Danio rerio cmtr1 Cap-specific mRNA (nucleoside-2'-O-)-methyltransferase 1

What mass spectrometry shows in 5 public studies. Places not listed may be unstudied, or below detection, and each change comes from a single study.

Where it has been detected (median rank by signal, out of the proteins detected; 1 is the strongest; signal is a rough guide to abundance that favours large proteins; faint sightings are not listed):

  retina | rank 880 of 1300 (1 study)
  atrium | rank 2700 of 5300 (1 study)
  ventricle | rank 3000 of 5000 (1 study)
  embryo | rank 3500 of 5700 (2 studies, 2200 to 4800)
  liver | rank 3600 of 5200 (1 study)